## Hydroxysteroid 11-beta-dehydrogenase 1-like protein (hsd11b1l), Danio rerio [Q6PUF3]

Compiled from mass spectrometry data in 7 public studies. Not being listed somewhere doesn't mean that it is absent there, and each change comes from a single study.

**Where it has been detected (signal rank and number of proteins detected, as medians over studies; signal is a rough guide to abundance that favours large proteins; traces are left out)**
* retina: #580 of 1300 (1 study)
* gastrointestinal tract: #850 of 1700 (1 study)
* liver: #2300 of 5200 (1 study)
* atrium: #3000 of 5300 (1 study)
* ventricle: #2900 of 5000 (1 study)
* larval trunk: #3600 of 5700 (1 study)
* PAC2 cells: #3900 of 6400 (1 study)
* larva: #3900 of 6000 (1 study)